## Nrde2 Nuclear exosome regulator NRDE2 in Mus musculus

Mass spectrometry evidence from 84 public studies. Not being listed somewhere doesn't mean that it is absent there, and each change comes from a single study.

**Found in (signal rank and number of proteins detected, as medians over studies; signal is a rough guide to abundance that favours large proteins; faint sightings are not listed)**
- KP-1 cells — no. 1400 of 3600 (1 study)
- spermatogonia — no. 1900 of 5900 (2 studies, 1300 to 2600)
- KPK cells — no. 1600 of 3700 (1 study)
- spinal cord macrophages — no. 2600 of 8400 (1 study)
- microglia — no. 2400 of 7000 (3 studies, 2400 to 4800)
- testis — no. 3400 of 8900 (2 studies, 2800 to 4100)
- NIH-3T3 cells — no. 3000 of 6200 (2 studies, 1800 to 4200)
- embryonic stem cells — no. 3000 of 6100 (13 studies, middle half 2800 to 3800)
- naive CD4+ T cells — no. 2400 of 3800 (1 study)
- Th17 cells — no. 3100 of 6000 (1 study)
- B cells — no. 3400 of 6800 (2 studies, 2600 to 4100)
- ML-1 cells — no. 3500 of 7100 (1 study)
- iKras PDAC cells — no. 3000 of 5100 (1 study)
- pluripotent stem cells — no. 3700 of 7000 (1 study)
- activated B cells — no. 3900 of 7800 (2 studies, 3400 to 4400)
- bone marrow-derived macrophages — no. 4000 of 7800 (1 study)
- B16-F10 cells — no. 3900 of 7400 (1 study)
- cortical neurons — no. 3800 of 7000 (2 studies, 1800 to 5900)
- CD4+ T cells — no. 4000 of 7200 (4 studies, 2800 to 4500)
- lymph node T cells — no. 4000 of 7000 (1 study)
- immortalized macrophages — no. 3300 of 4900 (1 study)
- MIN6 cells — no. 4400 of 8300 (1 study)
- spermatocytes — no. 4100 of 7000 (1 study)
- mIMCD3 cells — no. 3600 of 5400 (1 study)
- MH22a cells — no. 3900 of 6300 (1 study)
- retina — no. 3800 of 5800 (3 studies, 2400 to 3900)
- Th2 cells — no. 4200 of 7200 (2 studies, 4100 to 4300)
- MutuDC cells — no. 4000 of 6400 (1 study)
- CGR8 cells — no. 3900 of 6000 (1 study)
- embryo head — no. 4500 of 7400 (1 study)
- blood progenitor cells — no. 4800 of 8300 (1 study)
- embryonic fibroblasts — no. 4900 of 8500 (4 studies, 3400 to 6100)
- T cells — no. 4400 of 6800 (2 studies, 3600 to 5100)
- liver — no. 4400 of 6900 (4 studies, 3300 to 7000)
- CD8+ T cells — no. 4600 of 7400 (6 studies, 3100 to 5300)
- round spermatids — no. 4500 of 7000 (1 study)
- bone marrow inflammatory monocytes — no. 4400 of 6700 (1 study)
- C2C12 cells — no. 5000 of 7200 (1 study)
- glomeruli — no. 5800 of 9700 (1 study)
- IMG microglial cells — no. 5200 of 7700 (2 studies, 4900 to 5500)
- colon epithelial cells — no. 5200 of 7700 (1 study)
- hepatoma cells — no. 5600 of 8600 (1 study)
- thymus — no. 5400 of 8000 (1 study)
- kidney glomerulus — no. 6000 of 8800 (1 study)
- brain — no. 6800 of 11000 (1 study)
- kidney — no. 6800 of 11000 (1 study)

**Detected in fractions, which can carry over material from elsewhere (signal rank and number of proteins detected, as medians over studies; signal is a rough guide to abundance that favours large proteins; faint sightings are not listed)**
- embryonic stem cells, chromatin — no. 1600 of 7900 (1 study)
- pluripotent stem cells, chromatin — no. 1600 of 5600 (1 study)
- bone marrow, membranes — no. 2300 of 8500 (1 study)

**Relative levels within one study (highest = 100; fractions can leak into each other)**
- fractions of neural stem cells: nucleus 100, whole 48, cytosol 25

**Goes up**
- immortalized mouse macrophages with CRISPR MARCKS knockout; LPS (24 h) vs untreated, in MARCKS knockout cells: 1.6× (n=3)
- mouse embryonic fibroblast (MEF) cells; osmotic stress (sucrose 450 mosm/L, 24 h) vs control medium, both mock transfected: 1.9× (n=5)
- mouse embryonic fibroblast (MEF) cells; osmotic stress (sucrose 450 mosm/L, 24 h) vs control medium, both Bpgm knockdown: 2.1× (n=5)
- sorted male germ cells from mouse testis; zygotene vs leptotene spermatocytes: 1.5× (n=3)

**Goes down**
- splenic CD23+ B cells from mice, purified and stimulated in vitro; TLR9 ligand added vs none, in Rock1 knockout B cells stimulated with anti-IgM and anti-CD40: 1.3× (n=4)
- cytoplasmic fraction of bone marrow cells from INR leukemic mice co-cultured with bone marrow endothelial cells; Compound 27 Elovl1 inhibitor (5 days) vs vehicle: 1.6× (n=3)
- subcutaneous white adipose tissue of male C57BL/6J mice; cold (5 °C) vs thermoneutral (30 °C), 3 weeks: 1.7× (n=5)

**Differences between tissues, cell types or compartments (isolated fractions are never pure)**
- mouse neural stem cells; nucleus vs whole cell input: 2.1× higher (n=4)
- mouse neural stem cells; nucleus vs cytosol: 3.9× higher (n=4)

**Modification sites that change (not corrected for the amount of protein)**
- S54 phosphorylation (Q80XC6): mouse Ba/F3 cells expressing FLT3-ITD with the insertion in the juxtamembrane domain; quizartinib (24 h) vs untreated: 1.6× higher (n=4)